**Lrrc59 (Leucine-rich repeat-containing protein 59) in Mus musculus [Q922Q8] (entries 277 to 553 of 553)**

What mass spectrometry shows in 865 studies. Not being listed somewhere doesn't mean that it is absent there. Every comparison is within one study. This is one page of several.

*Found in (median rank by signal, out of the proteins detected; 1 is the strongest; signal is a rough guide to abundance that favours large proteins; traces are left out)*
  brainstem [rank 1200 of 5000 (2 studies, 980 to 1400)]
  cerebellum [rank 1000 of 3600 (11 studies, middle half 840 to 1200)]
  cultured hippocampal neurons [rank 1100 of 4400 (1 study)]
  muscle [rank 1000 of 3500 (2 studies, 950 to 1100)]
  cerebral cortex [rank 1200 of 5000 (13 studies, middle half 1000 to 1600)]
  subcutaneous adipose tissue [rank 1400 of 6200 (2 studies, 600 to 2200)]
  nucleus pulposus [rank 1200 of 4300 (1 study)]
  tibialis anterior muscle [rank 990 of 3000 (1 study)]
  splenic CD4+ T cells [rank 750 of 1700 (1 study)]
  brain [rank 1300 of 5100 (41 studies, middle half 980 to 1600)]
  naive CD8+ T cells [rank 1300 of 4700 (2 studies, 1100 to 1400)]
  kidney (Mus musculus with Mouse kidney parvovirus) [rank 850 of 2100 (1 study)]
  bone marrow inflammatory monocytes [rank 1500 of 6700 (1 study)]
  spinal cord [rank 1100 of 3300 (4 studies, 950 to 1200)]
  ventral tegmental area [rank 1100 of 3200 (1 study)]
  circle of Willis [rank 1200 of 4000 (1 study)]
  cardiomyocytes [rank 1200 of 3900 (2 studies, 1200 to 1300)]
  Th17 cells [rank 1400 of 4600 (2 studies, 480 to 2300)]
  left ventricle [rank 1400 of 4800 (5 studies, 1100 to 2000)]
  naive CD4+ T cells [rank 1300 of 3800 (3 studies, 1200 to 1500)]
  soleus muscle [rank 1500 of 4800 (5 studies, 770 to 1800)]
  Renca cells [rank 640 of 920 (1 study)]
  heart left ventricle [rank 1400 of 4200 (5 studies, 750 to 1600)]
  N9 microglia [rank 1700 of 6300 (1 study)]
  MH22a cells [rank 1700 of 6300 (1 study)]
  skeletal muscle [rank 1300 of 3600 (13 studies, middle half 760 to 1600)]
  hypothalamus [rank 1600 of 6000 (7 studies, 1200 to 2800)]
  gonadal white adipose tissue [rank 690 of 1000 (1 study)]
  rod photoreceptors [rank 700 of 1100 (1 study)]
  hippocampus [rank 1400 of 4300 (41 studies, middle half 1200 to 1600)]
  quadriceps muscle [rank 1400 of 4000 (3 studies, 1400 to 2800)]
  corpus callosum [rank 1600 of 5100 (2 studies, 1500 to 1700)]
  forebrain [rank 1600 of 4700 (2 studies, 1000 to 2100)]
  saliva [rank 1200 of 2700 (1 study)]
  E0771 cells [rank 1800 of 6000 (1 study)]
  iKras PDAC cells [rank 1700 of 5100 (1 study)]
  cochlea [rank 890 of 1500 (1 study)]
  frontal cortex [rank 1700 of 5400 (2 studies, 1100 to 2400)]
  ear dermis [rank 1000 of 2000 (1 study)]
  aortic arch [rank 1000 of 1900 (2 studies, 790 to 1300)]
  nucleus accumbens [rank 1000 of 1900 (3 studies, 1000 to 1300)]
  abscess interface (Mus musculus with Staphylococcus aureus) [rank 1100 of 2200 (1 study)]
  cortex [rank 1400 of 3400 (4 studies, 1000 to 1500)]
  cortical GFP-negative cells [rank 1500 of 3900 (2 studies, 1400 to 1600)]
  right ventricle [rank 1700 of 4900 (3 studies, 1100 to 1900)]
  heart [rank 1500 of 4100 (29 studies, middle half 1200 to 1900)]
  olfactory bulb [rank 1700 of 4800 (2 studies, 1200 to 2200)]
  NSC-34 cells [rank 2000 of 6300 (1 study)]
  striatum [rank 1800 of 5100 (9 studies, middle half 1300 to 2200)]
  muscle-tendon junction [rank 1500 of 3400 (1 study)]
  gastrocnemius muscle [rank 1500 of 3800 (4 studies, 1300 to 1800)]
  dorsal root ganglion macrophages [rank 1100 of 1900 (1 study)]
  kidney abscess (Mus musculus with Staphylococcus aureus) [rank 1200 of 2100 (1 study)]
  back skin dermis [rank 1100 of 1900 (1 study)]
  synovial fluid [rank 1200 of 2000 (1 study)]
  kidney cortex [rank 1100 of 1800 (1 study)]
  skeletal muscle fibers [rank 1100 of 1700 (2 studies, 920 to 1300)]
  Purkinje cells [rank 1400 of 2600 (1 study)]
  motor cortex [rank 1400 of 2100 (1 study)]
  pancreatic ductal adenocarcinoma xenograft (Homo sapiens with Mus musculus) [rank 1700 of 2800 (1 study)]
  midbrain [rank 2300 of 5100 (1 study)]
  mammary xenograft tumor (Homo sapiens with Mus musculus) [rank 3200 of 8100 (1 study)]
  mini-oocytes [rank 3300 of 6000 (1 study)]
  hippocampal graft (Homo sapiens with Mus musculus) [rank 4800 of 7600 (1 study)]

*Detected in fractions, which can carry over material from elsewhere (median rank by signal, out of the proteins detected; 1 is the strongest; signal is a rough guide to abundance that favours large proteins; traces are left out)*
  mesothelial cells, membranes [rank 34 of 6000 (1 study)]
  GT1-7 cells, light organelle pellet [rank 28 of 3500 (1 study)]
  liver, nuclear extract [rank 68 of 6500 (1 study)]
  hepatic stellate cells, membranes [rank 56 of 3900 (1 study)]
  small intestinal epithelial cells, membranes [rank 90 of 6400 (1 study)]
  pluripotent stem cells, chromatin [rank 88 of 5600 (1 study)]
  bone marrow, membranes [rank 110 of 8500 (1 study)]
  Engelbreth-Holm-Swarm sarcoma, extracellular matrix [rank 65 of 1600 (1 study)]
  B16-F10 cells, protein aggregates [rank 64 of 1400 (1 study)]
  GT1-7 cells, mitochondria [rank 130 of 3400 (1 study)]
  C2C12 cells, cytoplasm [rank 200 of 6900 (1 study)]
  embryonic fibroblasts, membranes [rank 160 of 3700 (1 study)]
  iKras PDAC cells, OOPS organic phase [rank 130 of 2600 (1 study)]
  iKras PDAC cells, RNA-bound proteins (OOPS interface) [rank 160 of 2200 (1 study)]
  pancreas, peptide fraction (molecular weight cut-off filtrate) [rank 83 of 510 (1 study)]
  intestinal organoids, mitochondria [rank 200 of 2700 (1 study)]
  brown adipocytes, mitochondria [rank 220 of 3200 (1 study)]
  J774 macrophages, light membranes [rank 220 of 3100 (1 study)]
  kidney, nuclear extract [rank 340 of 7200 (1 study)]
  liver, extracellular matrix [rank 220 of 2800 (1 study)]
  stem cells, chromatin [rank 290 of 4300 (1 study)]
  tail tendon, high salt/SDS extract [rank 150 of 1100 (1 study)]
  embryonic stem cells, cell surface [rank 140 of 1000 (1 study)]
  cortical neurons, membranes [rank 200 of 1900 (1 study)]
  embryonic stem cells, acid-extracted histones [rank 160 of 1200 (1 study)]
  lung, nuclear extract [rank 400 of 7400 (1 study)]
  Matrigel, extracellular matrix [rank 100 of 460 (1 study)]
  brain, pericentric heterochromatin [rank 260 of 2800 (1 study)]
  Neuro-2a cells, soluble fraction [rank 170 of 1300 (1 study)]
  frontal cortex, synaptosomes [rank 280 of 3000 (1 study)]
  embryonic stem cells, nuclear extract [rank 300 of 3200 (2 studies, 280 to 320)]
  splenic dendritic cells, intracellular compartment [rank 200 of 1500 (1 study)]
  pachytene/diplotene/diakinesis spermatocytes, chromatin [rank 250 of 2000 (1 study)]
  E0771 LM2 cells, plasma membrane [rank 320 of 3300 (1 study)]
  cortical neuron soma, soma [rank 440 of 5800 (1 study)]
  bone marrow-derived macrophages, phagosomes [rank 280 of 2100 (1 study)]
  embryonic stem cells, cytosol [rank 350 of 3300 (1 study)]
  embryonic stem cells, mitotic chromosomes [rank 350 of 3100 (1 study)]
  liver, mitochondria [rank 280 of 1900 (6 studies, 200 to 320)]
  spleen, integral membranes [rank 310 of 2200 (1 study)]
  bone marrow-derived dendritic cells, phagosomes [rank 320 of 2300 (1 study)]
  brown adipose tissue, mitochondria [rank 440 of 4300 (1 study)]
  M1 myeloid leukemia cells, cell surface [rank 210 of 990 (1 study)]
  liver, post-nuclear supernatant [rank 430 of 3800 (1 study)]
  intestine, integral membranes [rank 310 of 1900 (1 study)]
  leptotene/zygotene spermatocytes, chromatin [rank 290 of 1700 (1 study)]
  blood plasma, extracellular vesicles [rank 280 of 1500 (1 study)]
  pancreas, extracellular matrix-enriched fraction [rank 250 of 1200 (1 study)]
  tail tendon, soluble fraction [rank 370 of 2600 (1 study)]
  liver, cytoplasm [rank 620 of 6600 (1 study)]
  liver, pericentric heterochromatin [rank 350 of 2100 (1 study)]
  brain microvessels, microvascular fragments [rank 740 of 9100 (1 study)]
  liver, membranes [rank 460 of 3500 (1 study)]
  lung, integral membranes [rank 380 of 2200 (1 study)]
  splenic dendritic cells, plasma membrane [rank 310 of 1400 (1 study)]
  Neuro-2a cells, insoluble fraction [rank 240 of 800 (1 study)]
  neocortex, 80S ribosomes [rank 400 of 2200 (1 study)]
  MC38 cells, culture medium [rank 360 of 1800 (1 study)]
  embryonic stem cells, nucleus [rank 640 of 5400 (2 studies, 86 to 1200)]
  primary hepatocytes, culture medium [rank 470 of 2900 (1 study)]
  small intestinal epithelial cells, cytosol [rank 650 of 4900 (1 study)]
  primary hepatocytes, insoluble fraction [rank 440 of 2200 (1 study)]
  hippocampus, autophagic vesicles [rank 400 of 1800 (1 study)]
  neocortex, polysomes [rank 420 of 2000 (1 study)]
  prostate dorsolateral lobe, extracellular matrix [rank 330 of 1200 (1 study)]
  pancreatic cancer cells, culture medium [rank 520 of 2800 (1 study)]
  embryonic fibroblasts, chromatin gradient fraction 2 [rank 430 of 1900 (1 study)]
  striatum, synaptosomes [rank 870 of 7800 (1 study)]
  inferior colliculus, synaptosome-enriched P2 fraction [rank 710 of 4700 (1 study)]
  liver, nucleus [rank 550 of 2800 (1 study)]
  forebrain, integral membranes [rank 470 of 1900 (1 study)]
  gonadal white adipocytes, culture medium [rank 880 of 6900 (1 study)]
  embryonic stem cells, chromatin [rank 640 of 3500 (5 studies, 320 to 790)]
  urinary bladder, integral membranes [rank 460 of 1800 (1 study)]
  hippocampus, synaptosomes [rank 680 of 3900 (6 studies, 440 to 1100)]
  cerebral cortex, synaptosomes [rank 870 of 6400 (2 studies, 600 to 1200)]
  kidney, integral membranes [rank 460 of 1700 (1 study)]
  retina outer nuclear layer, outer nuclear layer [rank 650 of 3200 (1 study)]
  pancreas, soluble fraction [rank 750 of 4000 (1 study)]
  heart, mitochondria [rank 530 of 2000 (1 study)]
  C2C12 cells, nucleus [rank 910 of 5800 (1 study)]
  early differentiated embryonic stem cells, chromatin [rank 780 of 4200 (1 study)]
  hippocampus, P2 membrane fraction [rank 700 of 2900 (1 study)]
  epiblast stem cells, chromatin [rank 840 of 4000 (1 study)]
  8661 pancreatic cancer cells, culture medium [rank 690 of 2600 (1 study)]
  retina, membranes [rank 890 of 4200 (1 study)]
  retina photoreceptor segments, photoreceptor segments [rank 760 of 3000 (1 study)]
  RAW264.7 cells, phagosomes [rank 760 of 2800 (1 study)]
  heart, membranes [rank 920 of 3800 (2 studies, 740 to 1100)]
  MH-S cells, extracellular vesicles [rank 1100 of 4300 (1 study)]
  brain, membranes [rank 1100 of 4000 (2 studies, 870 to 1300)]
  cerebral cortex, cytosol [rank 1900 of 8200 (1 study)]

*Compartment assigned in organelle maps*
  endoplasmic reticulum [cortical neurons, primary neurons]
  endoplasmic reticulum and golgi apparatus [E14TG2a cells]

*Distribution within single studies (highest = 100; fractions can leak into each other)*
  blastocyst 100, morula 44, 4-cell embryo 31, metaphase II oocytes 31, down to 2-cell embryo 22
  spleen 100, cerebellum 84, liver 81, telencephalon 61, down to heart 24
  liver 100, kidney 24, brain 18
  intestinal crypt (Paneth cell-enriched) 100, intestinal villus 73, intestinal smooth muscle 15
  brain pericentric heterochromatin 100, liver pericentric heterochromatin 47, liver nucleus 34, brain nucleus 7
  tendon 100, muscle-tendon junction 26, skeletal muscle 20
  cultured microglia 100, BV-2 cells 81, microglia 32
  liver 100, kidney 31, brain 25
  liver 100, small intestine 74, large intestine 66, gonadal adipose tissue 60, down to heart 9
  dorsal root ganglion 100, paw skin 32, dorsal spinal cord 20, sciatic nerve 14
  fractions of neural stem cells: nucleus 100, whole 37, cytosol 8
  fractions of 4T1 cells: 2800 g pellet 100, blebbisomes 44, large extracellular vesicles 38, motile vesicles 11, down to small extracellular vesicles 4

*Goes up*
  high-fat diet vs normal chow diet, in aorta arch of adult male Ldlr-/- mice: 2x (n=5)
  angiotensin II infusion vs saline, in aorta segments of adult male Apoe-/- mice: 2x (n=48)
  angiotensin II infusion vs saline, in aorta segments of adult male Ldlr-/- mice: 2.8x (n=48)
  high-fat diet vs regular chow diet, 3 months, in aorta of Ldlr-deficient mice: 1.9x (n=4)
  high-fat diet vs regular chow diet, 6 months, in aorta of Ldlr-deficient mice: 2.7x (n=4)
  angiotensin II infusion vs no angiotensin II, in control mice, in whole aorta of Srf-floxed mice treated with tamoxifen: 1.5x (n=6)
  LPS + IL-4 stimulation vs naive, in primary B cells from mouse lymph nodes, activated in culture: 1.7x (n=3)
  activated vs naive, in primary B cells from mouse lymph nodes: 1.6x (n=3)
  anti-IgM (40 h) vs naive, in B cells purified from lymph nodes of adult C57BL/6 mice: 1.6x (n=3)
  anti-IgM + anti-CD40 (40 h) vs naive, in B cells purified from lymph nodes of adult C57BL/6 mice: 1.8x (n=3)
  anti-IgM + anti-CD40 + IL-4 (40 h) vs naive, in B cells purified from lymph nodes of adult C57BL/6 mice: 2x (n=3)
  anti-IgM + IL-4 (40 h) vs naive, in B cells purified from lymph nodes of adult C57BL/6 mice: 1.6x (n=3)
  blastocyst vs full-grown oocyte, in blastocysts from C57BL/6J female x PWK/PhJ male mice, cultured in vitro from 8-cell embryos vs full-grown oocytes of C57BL/6J female mice: 2.5x (n=2)
  Cstb knockout vs wild type, in cerebellar synaptosomes of postnatal day 14 mice: 1.7x (n=5)
  wild-type C. rodentium-attached cells (6 dpi) vs uninfected, in EpCAM+ colonic epithelial cells sorted from distal colon of C57BL/6 mice: 2x (n=3)
  CRM12 C. rodentium-attached cells (6 dpi) vs uninfected, in EpCAM+ colonic epithelial cells sorted from distal colon of C57BL/6 mice: 1.8x (n=3)
  CYLD-deficient vs wild-type, day 3 of reprogramming, in mouse embryonic fibroblasts and early iPSC colonies during reprogramming with Yamanaka factors: 1.6x (n=3)
  CYLD-deficient vs wild-type, day 4 of reprogramming, in mouse embryonic fibroblasts and early iPSC colonies during reprogramming with Yamanaka factors: 1.7x (n=3)
  Bud23 knockout (Mck-Cre) vs Cre-negative littermate control, in hearts of 26-day-old Bud23 fl/fl mice: 2.1x (n=3)
  cardiac-specific Cox10 knockout vs wild type, in heart of young mice: 1.5x (n=5)
  AAV wild-type Rbm20 vs PBS, in wild-type mice, in hearts of mice: 1.5x (n=4)
  Pam3CSK4 (100 ng/mL, 6 h) vs untreated, in immortalized bone-marrow-derived macrophages from mice: 2.9x (n=3)
  Pam3CSK4 priming then transfected Kdo2-lipid A vs untreated, in immortalized bone-marrow-derived macrophages from mice: 1.9x (n=3)
  Pam3CSK4 priming then transfected lipid IVa vs untreated, in immortalized bone-marrow-derived macrophages from mice: 2.3x (n=3)
  wild-type Citrobacter rodentium infection vs uninfected, in intestinal epithelial cells isolated from the colon of mice: 1.7x (n=2)
  sepsis-associated acute kidney injury vs sepsis without kidney injury, both 24 h after LPS, in kidney of adult male C57BL/6 mice: 1.5x (n=6)
  DEN-induced tumor vs saline-treated liver, in mitochondria isolated from liver of adult C3H/HeJ mice: 2x (n=8)
  DEN-induced tumor vs nontumor tissue of DEN-treated mice, in mitochondria isolated from liver of adult C3H/HeJ mice: 2.9x (n=9)
  SEKI melanoma xenograft cachexia vs tumour-free controls, females, in liver of BALB/c nude mice: 1.4x (n=2)
  SEKI melanoma xenograft cachexia vs tumour-free controls, males, in liver of BALB/c nude mice: 1.3x (n=2)
  high-fat diet vs normal chow diet, in liver of adult male C57BL/6J mice: 1.5x (n=2)
  Nedd4-2 conditional knockout vs control, both on vehicle food, in lungs of adult mice with doxycycline-inducible Nedd4-2 deletion in lung epithelial cells and littermate controls: 1.6x (n=8)
  bleomycin vs saline, in Vcan heterozygous mice, in lung tissue of mice: 1.8x (n=3)
  alectinib vs DMSO, in mouse lung tumor-derived cells expressing Eml4-Alk variant 1: 1.8x (n=4)
  IL-4 vs untreated, in cultured primary mouse mast cells: 2x (n=4)
  IgE and IL-4 vs untreated, in cultured primary mouse mast cells: 2.5x (n=4)
  IgE and IL-33 vs untreated, in cultured primary mouse mast cells: 2x (n=4)
  IL-4 and IL-33 vs untreated, in cultured primary mouse mast cells: 3x (n=4)
  IgE, IL-4 and IL-33 vs untreated, in cultured primary mouse mast cells: 2.4x (n=4)
  24 h activation with anti-CD3/CD28 vs resting, young mice, in naive CD4+ T cells purified from spleens of mice: 2.4x (n=3)
  E15.5 vs E14, in neocortex lysate of CD-1 mice: 1.7x (n=3)
  valinomycin vs vehicle, in mouse NIH-3T3 fibroblasts: 1.8x (n=3)
  Pkp2 conditional knockout vs control, in right ventricle of mice: 1.9x (n=5)
  chronic hypoxia vs standard chow diet (normoxia), in right ventricle of adult mice: 1.6x (n=4)
  activated (CD11a-positive) vs control (CD11a-negative) CD4+ T cells, in wild-type mice, in flow-sorted splenic CD4+ T cells from Plasmodium chabaudi-infected mice at day 6 of infection: 1.8x (n=3)
  activated (CD11a-positive) vs control (CD11a-negative) CD4+ T cells, in P2rx7 knockout mice, in flow-sorted splenic CD4+ T cells from Plasmodium chabaudi-infected mice at day 6 of infection: 4.1x (n=3)
  Mov10l1 conditional knockout vs littermate control, in testes of adult mice: 1.5x (n=5)
  high-fat diet in low responders vs control diet, in visceral white adipose tissue of adult male C57BL/6 mice: 1.9x (n=6)

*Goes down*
  low-quality vs standard-quality feeder layer, medium at 16 h, in conditioned medium of lethally irradiated mouse 3T3-J2 fibroblast feeder cells: 2.1x (n=3)
  trametinib plus nintedanib (3 days) vs untreated, in secreted proteins in concentrated culture supernatant of mouse 9091 pancreatic cancer cells: 2.4x (n=3)
  trametinib plus nintedanib (7 days) vs untreated, in secreted proteins in concentrated culture supernatant of mouse 9091 pancreatic cancer cells: 2.6x (n=3)
  rapamycin vs no rapamycin, both with anti-IgM + anti-CD40 + IL-4, in primary B cells from mouse lymph nodes, activated in culture: 1.7x (n=3)
  12 weeks high-fat diet vs chow diet, in wild type, in brown adipose tissue of mice: 1.3x (n=4)
  mTOR inhibitor (48 h) vs untreated, in mouse E14 embryonic stem cells: 1.7x (n=3)
  RAPIDASH eluate vs sucrose cushion pellet, in ribosome-associated proteins enriched by RAPIDASH from mouse E14 embryonic stem cells vs ribosome-containing sucrose cushion pellet from mouse E14 embryonic stem cells: 1.5x (n=3)
  RDEB vs wild type, 3-4 weeks old, in forepaws of mice: 2.1x (n=3)
  postnatal day 1 vs embryonic day 15.5, wild type, in whole lenses of postnatal day 1 C57BL/6J mice vs whole lenses of embryonic day 15.5 C57BL/6J mice: 1.5x (n=3)
  postnatal day 30 vs postnatal day 1, wild type, in whole lenses of postnatal day 30 C57BL/6J mice vs whole lenses of postnatal day 1 C57BL/6J mice: 1.5x (n=3)
  NRF1 knockout vs control, in liver of adult C57BL/6 mice: 2x (n=12)
  hepatocyte-specific Atg7 knockout vs control, in cytoplasmic fraction of livers from 3-month-old C57BL/6 mice: 1.6x
  lean-mouse adipocyte EVs (ultracentrifugation) vs vehicle, in SILAC heavy-labelled mouse MIN6 insulinoma cells: 1.5x (n=4)
  obese-mouse adipocyte EVs (ultracentrifugation) vs vehicle, in SILAC heavy-labelled mouse MIN6 insulinoma cells: 1.8x (n=4)
  4F mini-oocytes (day 21) vs in vivo fully grown oocytes, in oocyte-like cells (mini-oocytes) induced in culture from mouse embryonic stem cells vs fully grown oocytes collected from ovaries of mice: 5.3x (n=3)
  8F mini-oocytes (day 21) vs in vivo fully grown oocytes, in oocyte-like cells (mini-oocytes) induced in culture from mouse embryonic stem cells vs fully grown oocytes collected from ovaries of mice: 4.1x (n=3)
  P0 vs E17, in neocortex lysate of CD-1 mice: 2.2x (n=3)
  14-week-old vs 4-week-old females, in sciatic nerve of C57BL/6J mice: 1.9x (n=3)
  old vs young, in back skin of mice: 1.8x (n=4)

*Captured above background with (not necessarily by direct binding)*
  TurboID-expressing cells vs untransduced cells, both with biotin and PBS, in streptavidin pull-downs of biotinylated proteins from BV-2 mouse microglia expressing TurboID alone vs streptavidin pull-downs of biotinylated proteins from untransduced BV-2 mouse microglia: 4.7x (n=3)
  FAM134B1/FAM134B2 complex pull-down vs uninduced control, in BiCAP GFP-trap pull-downs of FAM134B1-Venus fragment complexes from C2C12 myotubes: 2.8x (n=4)
  CD6-Strep-tag pull-down vs untagged wild-type control, both unstimulated, in Strep-Tactin pull-downs from long-term expanded primary CD4+ T cells of C57BL/6 mice: 2.1x (n=5)
  CD5-OST pull-down vs wild-type control pull-down, not stimulated, in Strep-Tactin pull-downs from short-term expanded primary CD4+ T cells of mice: 2.4x (n=3)
  CD5-OST pull-down vs wild-type control pull-down, anti-CD3 and anti-CD4 stimulation for 30 s, in Strep-Tactin pull-downs from short-term expanded primary CD4+ T cells of mice: 2.9x (n=3)
  TBK1 pull-down vs GFP alone, in affinity pull-downs from cultured mouse cells: 3.7x (n=8)
  TUBA4A pull-down vs GFP alone, in affinity pull-downs from cultured mouse cells: 4.2x (n=8)
  FLAG-Eif4a2 isoform 1 pull-down vs empty FLAG vector, in anti-FLAG pull-downs from Eif4a2-knockout mouse embryonic stem cells: 2.4x (n=3)
  photocatalyst CAT-S labeling vs no-catalyst control, in streptavidin pull-downs of mitochondrial proximity-labeled proteins from dissociated kidney cells of healthy C57BL/6 mice: 2.1x (n=3)
  poly(A:U) vs poly(U), in nucleic acid affinity pull-downs from lysates of mouse RAW 264.7 macrophages: 4.7x (n=4)
  double-stranded ISD vs single-stranded ISD DNA, in nucleic acid affinity pull-downs from lysates of mouse RAW 264.7 macrophages: 34x (n=4)
  RNA:ISD hybrid vs single-stranded ISD DNA, in nucleic acid affinity pull-downs from lysates of mouse RAW 264.7 macrophages: 39x (n=4)

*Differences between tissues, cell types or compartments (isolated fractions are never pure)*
  MoVes vs small EVs, in extracellular vesicles from mouse 4T1 breast cancer cells: 3.2x higher (n=3)
  MoVes vs large EVs, in extracellular vesicles from mouse 4T1 breast cancer cells: 3.6x lower (n=3)
  pericentric heterochromatin vs whole nuclei, brain, in Mus musculus brain: 12x higher (n=3)
  brain capillary fraction vs whole brain lysate, in Mus musculus: 2.1x higher (n=4)
  isolated brain endothelial cells vs full brain tissue, in Mus musculus: 1.8x higher (n=4)
  distal vs proximal colon epithelium, in Mus musculus: 2.5x lower (n=4)
  dorsal spinal cord vs dorsal root ganglia, in Mus musculus: 5x lower (n=6)
  crypt region (Paneth cell-enriched) vs smooth muscle, in laser-capture microdissected regions of mouse small intestine: 6.7x higher (n=3)
  kidney vs liver, ZT4, in Mus musculus nuclear extract: 4.8x lower (n=3)
  kidney vs liver, ZT7, in Mus musculus nuclear extract: 5.2x lower (n=3)
  kidney vs liver, ZT10, in Mus musculus nuclear extract: 5.9x lower (n=3)
  Lgr5-high cells vs Lgr5-low cells, in Mus musculus: 1.6x lower (n=12)
  liver vs kidney, in Mus musculus: 2.5x higher (n=4)
  liver vs brain, in Mus musculus: 5.5x higher (n=2)
  liver vs brain, in Mus musculus: 4x higher (n=2)
  lung vs liver, ZT7, in Mus musculus nuclear extract: 7.2x lower (n=3)
  lung vs liver, ZT10, in Mus musculus nuclear extract: 3.4x lower (n=3)
  nucleus vs whole cell input, in mouse neural stem cells: 2.4x higher (n=4)
  nucleus vs cytosol, in mouse neural stem cells: 11x higher (n=4)
  sorted mast cells vs total peritoneal exudate cells, in Mus musculus: 1.6x lower (n=6)
  epithelial cell-enriched fraction vs whole jejunum tissue, in Mus musculus: 1.6x higher (n=9)
  TIS vs parental cell lysate, in Mus musculus T-cell blasts: 7x lower (n=3)
  exosomes vs parental cell lysate, in Mus musculus T-cell blasts: 11x lower (n=3)
  TIS vs parental cell lysate, in Mus musculus T-cell blasts: 5.6x lower (n=3)
  exosomes vs parental cell lysate, in Mus musculus T-cell blasts: 7.2x lower (n=3)
  telencephalon vs cerebellum, in Mus musculus: 1.4x lower (n=4)
  tendon vs central muscle, in soleus muscle of mice, dissected into parts: 5x higher (n=4)
  tendon vs muscle-tendon junction, in soleus muscle of mice, dissected into parts: 3.7x higher (n=4)